Title: Escherichia coli mdoD (Glucans biosynthesis protein D)

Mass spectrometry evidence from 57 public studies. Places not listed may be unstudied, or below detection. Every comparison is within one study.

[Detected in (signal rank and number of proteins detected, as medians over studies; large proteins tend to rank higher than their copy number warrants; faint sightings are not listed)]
• cultured cells (Escherichia coli with Escherichia virus T7) [#760 of 2700 (1 study)]
• cultured cells (Escherichia coli with Piromyces finnis) [#670 of 1600 (1 study)]
• biofilm [#840 of 2100 (2 studies, 700 to 990)]
• cultured cells [#850 of 1900 (47 studies, middle half 690 to 1000)]
• cultured cells (Escherichia coli with Escherichia phage hildybeyeler) [#970 of 2400 (1 study)]
• adhered cells [#650 of 950 (1 study)]

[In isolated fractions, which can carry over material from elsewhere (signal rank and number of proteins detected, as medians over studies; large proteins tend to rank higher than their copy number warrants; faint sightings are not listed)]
• cultured cells, extracellular vesicles [#170 of 580 (1 study)]
• culture medium (Escherichia phage lambda with Escherichia coli) [#410 of 1500 (1 study)]
• cultured cells, insoluble fraction [#490 of 2100 (1 study)]

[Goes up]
• Escherichia coli K-12 MG1655 cells grown in Gutnick minimal medium and nitrogen-starved for 24 h | hfq deletion vs wild type | 1.6-fold (n=3)
• Escherichia coli ATCC 25922 grown to early stationary phase in Mueller-Hinton broth | nitroxoline-resistant mutant M7 vs wild type | 1.8-fold (n=4)
• human SNU-C5 colorectal cancer cells | EPEC-0 infection (2 h) vs uninfected | 4-fold (n=2)
• human SNU-C5 colorectal cancer cells | EPEC-1 infection (2 h) vs uninfected | 21-fold (n=2)
• human SNU-C5 colorectal cancer cells | EPEC-2 infection (2 h) vs uninfected | 16-fold (n=2)
• human SNU-C5 colorectal cancer cells | EPEC-1 TirAA infection (2 h) vs uninfected | 25-fold (n=2)

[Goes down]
• Escherichia coli cells | pta mutant vs wild type | 1.6-fold (n=3)
• Escherichia coli W3110 Δrha cells carrying a rhamnose-inducible expression vector, grown in LB | periplasmic hGH production (DsbA signal peptide) vs empty vector | 2.2-fold (n=3)
• Escherichia coli W3110 Δrha cells carrying a rhamnose-inducible expression vector, grown in LB | periplasmic hGH production (Hbp signal peptide) vs empty vector | 1.9-fold (n=3)
• Escherichia coli W3110 Δrha cells carrying a rhamnose-inducible expression vector, grown in LB | periplasmic hGH production (OmpA signal peptide) vs empty vector | 2.1-fold (n=3)